Phosphosite changes in NMuMG mouse mammary epithelial cells expressing exon 18-truncated Fgfr2 versus GFP (1 to 208 of 1667)

NMuMG mouse mammary epithelial cells were made to stably express Fgfr2 lacking exon 18, which removes the receptor's C-terminal tail, or GFP as a control. Truncations of this kind arise in human cancers through rearrangements, partial amplifications and nonsense or frameshift mutations, and are proposed to turn FGFR2 into a potent driver. Phosphopeptides were enriched from whole-cell digests by iron IMAC.

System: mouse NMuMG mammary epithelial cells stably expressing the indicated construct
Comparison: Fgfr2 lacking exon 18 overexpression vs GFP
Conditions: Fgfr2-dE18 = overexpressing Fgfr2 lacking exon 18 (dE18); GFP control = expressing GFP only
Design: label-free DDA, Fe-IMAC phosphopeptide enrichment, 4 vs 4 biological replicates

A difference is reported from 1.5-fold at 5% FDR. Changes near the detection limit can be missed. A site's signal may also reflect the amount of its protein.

Of 7594 phosphorylation sites compared, 961 were higher and 706 lower in “Fgfr2-dE18” than in “GFP control”.

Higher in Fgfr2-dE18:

| symbol | site | accession | name | fold change |
| --- | --- | --- | --- | --- |
| Ifitm3 | Y27 | Q9CQW9 | Interferon-induced transmembrane protein 3 | 48× |
| Prrc2c | S1222 | Q3TLH4 | Protein PRRC2C | 17× |
| Calm3 | Y100 | P0DP28 | Calmodulin-3 | 12× |
| Slc38a2 | Y41 | Q8CFE6 | Sodium-coupled neutral amino acid symporter 2 | 10× |
| Ctnnd1 | Y96 | P30999 | Catenin delta-1 | 7.6× |
| Errfi1 | S251 | Q99JZ7 | ERBB receptor feedback inhibitor 1 | 7.5× |
| Cep170 | S1150 | Q6A065 | Centrosomal protein of 170 kDa | 7.4× |
| Peak1 | S569 | Q69Z38 | Inactive tyrosine-protein kinase PEAK1 | 7.2× |
| Rab1b | Y5 | Q9D1G1 | Ras-related protein Rab-1B | 7.2× |
| Cfl1 | Y140 | P18760 | Cofilin-1 | 7.2× |
| Plec | S4629 | Q9QXS1 | Plectin | 7× |
| Ppfibp1 | S40 | Q8C8U0 | Liprin-beta-1 | 6.9× |
| Nes | S894 | Q6P5H2 | Nestin | 6.5× |
| Rps6 | S244 | P62754 | Small ribosomal subunit protein eS6 | 6.4× |
| Slc20a2 | S324 | Q80UP8 | Sodium-dependent phosphate transporter 2 | 6.3× |
| Rps6 | S235 | P62754 | Small ribosomal subunit protein eS6 | 6.2× |
| Hmga1 | S99 | P17095 | High mobility group protein HMG-I/HMG-Y | 6.2× |
| Psme3 | S24 | P61290 | Proteasome activator complex subunit 3 | 6.1× |
| Prune2 | S2850 | Q52KR3 | Protein prune homolog 2 | 6× |
| Pcdh19 | S1134 | Q80TF3 | Protocadherin-19 | 5.7× |
| Map1b | S1793 | P14873 | Microtubule-associated protein 1B | 5.7× |
| Errfi1 | S301 | Q99JZ7 | ERBB receptor feedback inhibitor 1 | 5.6× |
| Peak1 | S565 | Q69Z38 | Inactive tyrosine-protein kinase PEAK1 | 5.6× |
| Tmsb4x | T29 | P20065 | Thymosin beta-4 | 5.6× |
| Znrf2 | S141 | Q71FD5 | E3 ubiquitin-protein ligase ZNRF2 | 5.5× |
| Tns3 | S894 | Q5SSZ5 | Tensin-3 | 5.3× |
| Nes | S731 | Q6P5H2 | Nestin | 5.3× |
| Mast4 | S2517 | Q811L6 | Microtubule-associated serine/threonine-protein kinase 4 | 5.2× |
| Peak1 | S825 | Q69Z38 | Inactive tyrosine-protein kinase PEAK1 | 5.2× |
| Lrrk2 | S910 | Q5S006 | Leucine-rich repeat serine/threonine-protein kinase 2 | 5× |
| Mast4 | S1776 | Q811L6 | Microtubule-associated serine/threonine-protein kinase 4 | 5× |
| Nherf1 | S2 | P70441 | Na(+)/H(+) exchange regulatory cofactor NHE-RF1 | 4.9× |
| Lysmd2 | S24 | Q9D7V2 | LysM and putative peptidoglycan-binding domain-containing protein 2 | 4.8× |
| Igbp1 | S4 | Q61249 | Immunoglobulin-binding protein 1 | 4.7× |
| Marcksl1 | S104 | P28667 | MARCKS-related protein | 4.7× |
| Rab2a | Y3 | P53994 | Ras-related protein Rab-2A | 4.7× |
| Rtn4 | S223 | Q99P72 | Reticulon-4 | 4.7× |
| Cep170 | S463 | Q6A065 | Centrosomal protein of 170 kDa | 4.6× |
| Tmem245 | S327 | B1AZA5 | Transmembrane protein 245 | 4.6× |
| Nes | S623 | Q6P5H2 | Nestin | 4.6× |
| Flna | S968 | Q8BTM8 | Filamin-A | 4.5× |
| Nes | S353 | Q6P5H2 | Nestin | 4.5× |
| Cav1 | Y14 | P49817 | Caveolin-1 | 4.4× |
| Marcksl1 | S93 | P28667 | MARCKS-related protein | 4.4× |
| Mast4 | S912 | Q811L6 | Microtubule-associated serine/threonine-protein kinase 4 | 4.4× |
| Eif4b | S230 | Q8BGD9 | Eukaryotic translation initiation factor 4B | 4.4× |
| Prune2 | S1876 | Q52KR3 | Protein prune homolog 2 | 4.3× |
| Vim | S39 | P20152 | Vimentin | 4.3× |
| Rtkn | S448 | Q8C6B2 | Rhotekin | 4.3× |
| Ndc1 | S473 | Q8VCB1 | Nucleoporin NDC1 | 4.3× |
| Rtkn | S520 | Q8C6B2 | Rhotekin | 4.2× |
| Sh3pxd2a | S546 | O89032 | SH3 and PX domain-containing protein 2A | 4.2× |

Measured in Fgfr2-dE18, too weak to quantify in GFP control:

| gene | residue | accession | description | replicates detected |
| --- | --- | --- | --- | --- |
| Fgfr2 | Y656 | P21803 | Fibroblast growth factor receptor 2 | 4/4 |
| Fgfr2 | Y657 | P21803 | Fibroblast growth factor receptor 2 | 4/4 |
| Eif1 | Y30 | P48024 | Eukaryotic translation initiation factor 1 | 4/4 |
| Fgfr2 | S453 | P21803 | Fibroblast growth factor receptor 2 | 4/4 |
| Guk1 | Y53 | Q64520 | Guanylate kinase | 4/4 |
| Rab11a | Y8 | P62492 | Ras-related protein Rab-11A | 4/4 |
| Dlg3 | Y705 | P70175 | Disks large homolog 3 | 4/4 |
| Ifitm3 | Y20 | Q9CQW9 | Interferon-induced transmembrane protein 3 | 4/4 |
| Pin4 | Y122 | Q9CWW6 | Peptidyl-prolyl cis-trans isomerase NIMA-interacting 4 | 4/4 |
| Fgfr2 | S452 | P21803 | Fibroblast growth factor receptor 2 | 4/4 |
| Fgfr2 | Y586 | P21803 | Fibroblast growth factor receptor 2 | 4/4 |
| Tln1 | Y70 | P26039 | Talin-1 | 4/4 |
| Hgs | Y132 | Q99LI8 | Hepatocyte growth factor-regulated tyrosine kinase substrate | 4/4 |
| Myh9 | Y9 | Q8VDD5 | Myosin-9 | 4/4 |
| Myof | Y458 | Q69ZN7 | Myoferlin | 4/4 |
| Eno1 | Y287 | P17182 | Alpha-enolase | 4/4 |
| Sh3kbp1 | S553 | Q8R550 | SH3 domain-containing kinase-binding protein 1 | 4/4 |
| Rps6 | S247 | P62754 | Small ribosomal subunit protein eS6 | 4/4 |
| Errfi1 | Y393 | Q99JZ7 | ERBB receptor feedback inhibitor 1 | 4/4 |
| Prune2 | S2710 | Q52KR3 | Protein prune homolog 2 | 4/4 |
| Errfi1 | S214 | Q99JZ7 | ERBB receptor feedback inhibitor 1 | 4/4 |
| Dip2b | S99 | Q3UH60 | Disco-interacting protein 2 homolog B | 4/4 |
| Dock9 | S936 | Q8BIK4 | Dedicator of cytokinesis protein 9 | 4/4 |
| Eif1b | Y30 | Q9CXU9 | Eukaryotic translation initiation factor 1b | 4/4 |
| Coro1c | Y301 | Q9WUM4 | Coronin-1C | 4/4 |
| Cav1 | Y6 | P49817 | Caveolin-1 | 4/4 |
| Fam110c | S350 | Q8VE94 | Protein FAM110C | 4/4 |
| Triobp | Y1594 | Q99KW3 | TRIO and F-actin-binding protein | 4/4 |
| Axl | Y815 | Q00993 | Tyrosine-protein kinase receptor UFO | 4/4 |
| Hdlbp | Y437 | Q8VDJ3 | Vigilin | 4/4 |
| Dlg1 | Y761 | Q811D0 | Disks large homolog 1 | 4/4 |
| Cobll1 | Y570 | Q3UMF0 | Cordon-bleu protein-like 1 | 4/4 |
| Ctnnd1 | Y904 | P30999 | Catenin delta-1 | 4/4 |
| Dpysl3 | S522 | Q62188 | Dihydropyrimidinase-related protein 3 | 4/4 |
| Anxa2 | Y316 | P07356 | Annexin A2 | 4/4 |
| Cttn | S11 | Q60598 | Src substrate cortactin | 4/4 |
| Ptpn11 | Y62 | P35235 | Tyrosine-protein phosphatase non-receptor type 11 | 4/4 |
| Fosl1 | S101 | P48755 | Fos-related antigen 1 | 4/4 |
| Epb41l2 | Y606 | O70318 | Band 4.1-like protein 2 | 4/4 |
| Plin3 | Y53 | Q9DBG5 | Perilipin-3 | 4/4 |
| Fgfr2 | S587 | P21803 | Fibroblast growth factor receptor 2 | 4/4 |
| Trir | S43 | Q9D735 | Telomerase RNA component interacting RNase | 4/4 |
| Fgfr2 | Y466 | P21803 | Fibroblast growth factor receptor 2 | 4/4 |
| Cnksr2 | S906 | Q80YA9 | Connector enhancer of kinase suppressor of ras 2 | 4/4 |
| Anxa2 | Y238 | P07356 | Annexin A2 | 4/4 |
| Rpsa | Y204 | P14206 | Small ribosomal subunit protein uS2 | 4/4 |
| Rbms3 | S39 | Q8BWL5 | RNA-binding motif, single-stranded-interacting protein 3 | 4/4 |
| Sox9 | T236 | Q04887 | Transcription factor SOX-9 | 4/4 |
| Slc35b3 | Y11 | Q922Q5 | Adenosine 3'-phospho 5'-phosphosulfate transporter 2 | 4/4 |
| Smap2 | Y96 | Q7TN29 | Stromal membrane-associated protein 2 | 4/4 |
| Peak1 | S504 | Q69Z38 | Inactive tyrosine-protein kinase PEAK1 | 4/4 |
| Arhgef40 | Y242 | Q3UPH7 | Rho guanine nucleotide exchange factor 40 | 4/4 |

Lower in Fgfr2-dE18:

| gene | site | protein id | description | fold change |
| --- | --- | --- | --- | --- |
| Afap1l2 | S414 | Q5DTU0 | Actin filament-associated protein 1-like 2 | 8× |
| Prp4k | S88 | Q61136 | Serine/threonine-protein kinase PRP4 homolog | 6.5× |
| Parg | S195 | O88622 | Poly(ADP-ribose) glycohydrolase | 5.7× |
| Llgl2 | S1006 | Q3TJ91 | LLGL scribble cell polarity complex component 2 | 5.3× |
| Prp4k | S94 | Q61136 | Serine/threonine-protein kinase PRP4 homolog | 5.2× |
| Sult1c2 | T4 | Q9D939 | Sulfotransferase 1C2 | 5.1× |
| Evpl | S2026 | Q9D952 | Envoplakin | 4.7× |
| Plekha6 | S933 | Q7TQG1 | Pleckstrin homology domain-containing family A member 6 | 4× |
| Llgl2 | S1022 | Q3TJ91 | LLGL scribble cell polarity complex component 2 | 3.9× |
| Eps8l2 | S242 | Q99K30 | Epidermal growth factor receptor kinase substrate 8-like protein 2 | 3.9× |
| Tjp3 | S111 | Q9QXY1 | Tight junction protein ZO-3 | 3.9× |
| Srrm2 | S773 | Q8BTI8 | Serine/arginine repetitive matrix protein 2 | 3.9× |
| Tjp1 | S912 | P39447 | Tight junction protein 1 | 3.8× |
| Limd1 | S308 | Q9QXD8 | LIM domain-containing protein 1 | 3.8× |
| Nhsl3 | S143 | A2A7S8 | NHS-like protein 3 | 3.7× |
| Slk | S777 | O54988 | STE20-like serine/threonine-protein kinase | 3.7× |
| F11r | S285 | O88792 | Junctional adhesion molecule A | 3.6× |
| Tbc1d17 | S602 | Q8BYH7 | TBC1 domain family member 17 | 3.5× |
| Aldh3a1 | S446 | P47739 | Aldehyde dehydrogenase, dimeric NADP-preferring | 3.5× |
| Tjp3 | S195 | Q9QXY1 | Tight junction protein ZO-3 | 3.4× |
| Robo1 | T903 | O89026 | Roundabout homolog 1 | 3.4× |
| Niban1 | S595 | Q3UW53 | Protein Niban 1 | 3.4× |
| Nol4l | S189 | Q6DIB4 | Nucleolar protein 4-like | 3.4× |
| Cav2 | S23 | Q9WVC3 | Caveolin-2 | 3.4× |
| Fam83b | S466 | Q0VBM2 | Protein FAM83B | 3.3× |
| Tjp1 | S166 and/or S168 | P39447 | Tight junction protein 1 | 3.3× |
| Bicc1 | S635 | Q99MQ1 | Protein bicaudal C homolog 1 | 3.3× |
| Itgb4 | S1327 | A2A863 | Integrin beta-4 | 3.2× |
| Tbc1d17 | S604 | Q8BYH7 | TBC1 domain family member 17 | 3.2× |
| Tk1 | S13 | P04184 | Thymidine kinase, cytosolic | 3.2× |
| Limd1 | S139 | Q9QXD8 | LIM domain-containing protein 1 | 3.2× |
| Igf2bp1 | S181 | O88477 | Insulin-like growth factor 2 mRNA-binding protein 1 | 3.2× |
| Cgn | S445 | P59242 | Cingulin | 3.1× |
| Tjp1 | S175 | P39447 | Tight junction protein 1 | 3.1× |
| Sorbs2 | S28 | Q3UTJ2 | Sorbin and SH3 domain-containing protein 2 | 3.1× |
| Bicc1 | S805 | Q99MQ1 | Protein bicaudal C homolog 1 | 3.1× |
| Pdlim1 | S130 | O70400 | PDZ and LIM domain protein 1 | 3.1× |
| Irs2 | S796 | P81122 | Insulin receptor substrate 2 | 3.1× |
| Eps8l2 | S573 | Q99K30 | Epidermal growth factor receptor kinase substrate 8-like protein 2 | 3.1× |
| Ablim1 | S475 | Q8K4G5 | Actin-binding LIM protein 1 | 3.1× |
| Epn3 | T494 | Q91W69 | Epsin-3 | 3.1× |
| Sorbs1 | S432 | Q62417 | Sorbin and SH3 domain-containing protein 1 | 3× |
| Ablim1 | S670 | Q8K4G5 | Actin-binding LIM protein 1 | 3× |
| Afdn | S1201 | Q9QZQ1 | Afadin | 3× |
| Ablim1 | S470 | Q8K4G5 | Actin-binding LIM protein 1 | 2.9× |
| Cavin2 | S296 | Q63918 | Caveolae-associated protein 2 | 2.9× |
| Niban1 | S601 | Q3UW53 | Protein Niban 1 | 2.9× |
| Ablim1 | S671 | Q8K4G5 | Actin-binding LIM protein 1 | 2.9× |
| Cgn | S131 | P59242 | Cingulin | 2.8× |
| Golim4 | S328 | Q8BXA1 | Golgi integral membrane protein 4 | 2.8× |
| Bnip3l | S64 | Q9Z2F7 | BCL2/adenovirus E1B 19 kDa protein-interacting protein 3-like | 2.8× |
| Osbpl3 | S483 | Q9DBS9 | Oxysterol-binding protein-related protein 3 | 2.8× |

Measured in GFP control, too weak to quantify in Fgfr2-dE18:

| gene | residue | accession | description | replicates detected |
| --- | --- | --- | --- | --- |
| Nolc1 | S394 | E9Q5C9 | Nucleolar and coiled-body phosphoprotein 1 | 4/4 |
| Parg | T197 | O88622 | Poly(ADP-ribose) glycohydrolase | 4/4 |
| Eps8l2 | S462 | Q99K30 | Epidermal growth factor receptor kinase substrate 8-like protein 2 | 4/4 |
| Cgnl1 | S601 | Q6AW69 | Cingulin-like protein 1 | 4/4 |
| Eps8l2 | S458 | Q99K30 | Epidermal growth factor receptor kinase substrate 8-like protein 2 | 4/4 |
| Baz1b | S361 | Q9Z277 | Tyrosine-protein kinase BAZ1B | 4/4 |
| Cgn | S250 | P59242 | Cingulin | 4/4 |
| Git2 | S563 | Q9JLQ2 | ARF GTPase-activating protein GIT2 | 4/4 |
| Epha2 | S374 | Q03145 | Ephrin type-A receptor 2 | 4/4 |
| Eef2k | S395 | O08796 | Eukaryotic elongation factor 2 kinase | 4/4 |
| Tmpo | S308 | Q61033 | Lamina-associated polypeptide 2, isoforms alpha/zeta | 4/4 |
| Myo18a | S145 | Q9JMH9 | Unconventional myosin-XVIIIa | 4/4 |
| Rbm8a | S56 | Q9CWZ3 | RNA-binding protein 8A | 4/4 |
| Patl1 | S179 | Q3TC46 | Protein PAT1 homolog 1 | 4/4 |
| Irs2 | S1098 | P81122 | Insulin receptor substrate 2 | 4/4 |
| Sav1 | S95 | Q8VEB2 | Protein salvador homolog 1 | 4/4 |
| Plekha6 | S901 | Q7TQG1 | Pleckstrin homology domain-containing family A member 6 | 4/4 |
| Phldb2 | S307 | Q8K1N2 | Pleckstrin homology-like domain family B member 2 | 4/4 |
| Nup98 | T670 | Q6PFD9 | Nuclear pore complex protein Nup98-Nup96 | 4/4 |
| Kif23 | S685 | E9Q5G3 | Kinesin-like protein KIF23 | 4/4 |
| Flnc | S2599 | Q8VHX6 | Filamin-C | 4/4 |
| Scel | S10 | Q9EQG3 | Sciellin | 4/4 |
| Fmn1 | S842 | Q05860 | Formin-1 | 4/4 |
| Dock5 | S1801 | B2RY04 | Dedicator of cytokinesis protein 5 | 4/4 |
| Eef2k | S391 | O08796 | Eukaryotic elongation factor 2 kinase | 4/4 |
| Ythdf3 | S385 | Q8BYK6 | YTH domain-containing family protein 3 | 4/4 |
| Baiap2l1 | S421 | Q9DBJ3 | BAR/IMD domain-containing adapter protein 2-like 1 | 4/4 |
| Huwe1 | T3930 | Q7TMY8 | E3 ubiquitin-protein ligase HUWE1 | 4/4 |
| Pmf1 | S19 | Q9CPV5 | Polyamine-modulated factor 1 | 4/4 |
| Tjp1 | S821 and/or S824 | P39447 | Tight junction protein 1 | 4/4 |
| Ripor2 | S366 | Q80U16 | Rho family-interacting cell polarization regulator 2 | 4/4 |
| Rb1 | S781 | P13405 | Retinoblastoma-associated protein | 4/4 |
| Map4k4 | S646 | P97820 | Mitogen-activated protein kinase kinase kinase kinase 4 | 4/4 |
| Mcl1 | T144 | P97287 | Induced myeloid leukemia cell differentiation protein Mcl-1 homolog | 4/4 |
| Tjp3 | S359 | Q9QXY1 | Tight junction protein ZO-3 | 4/4 |
| Fam83b | S388 | Q0VBM2 | Protein FAM83B | 4/4 |
| Tjp1 | S280 and/or S284 | P39447 | Tight junction protein 1 | 4/4 |
| Ifngr1 | T373 | P15261 | Interferon gamma receptor 1 | 4/4 |
| Ralgapa2 | S818 | A3KGS3 | Ral GTPase-activating protein subunit alpha-2 | 4/4 |
| Madd | S1237 | Q80U28 | MAP kinase-activating death domain protein | 4/4 |
| Ttc14 | S666 | Q9CSP9 | Tetratricopeptide repeat protein 14 | 4/4 |
| Tns3 | T632 | Q5SSZ5 | Tensin-3 | 4/4 |
| Cgnl1 | S298 | Q6AW69 | Cingulin-like protein 1 | 4/4 |
| Shtn1 | S249 | Q8K2Q9 | Shootin-1 | 4/4 |
| Epn3 | S175 | Q91W69 | Epsin-3 | 4/4 |
| Afdn | S1302 | Q9QZQ1 | Afadin | 4/4 |
| Sarg | S397 | Q8BI29 | Specifically androgen-regulated gene protein | 4/4 |
| Sorbs2 | S319 | Q3UTJ2 | Sorbin and SH3 domain-containing protein 2 | 4/4 |
| Lrba | S1219 | Q9ESE1 | Lipopolysaccharide-responsive and beige-like anchor protein | 4/4 |
| Myrf | S294 | Q3UR85 | Myelin regulatory factor | 4/4 |
| Tlk1 | T38 | Q8C0V0 | Serine/threonine-protein kinase tousled-like 1 | 4/4 |
| Nucb1 | S456 | Q02819 | Nucleobindin-1 | 4/4 |

Ribosomal protein S6 S235 and S244 rise strongly, consistent with activation of the PI3K–AKT–mTOR and MAPK–RSK axes. The feedback inhibitor Errfi1 also gains phosphorylation, while many sites on tight-junction and polarity proteins (Tjp1, Tjp3, F11r, cingulin, Llgl2) fall. Fgfr2 sites are detected only in the overexpressing cells and mostly reflect the transgene.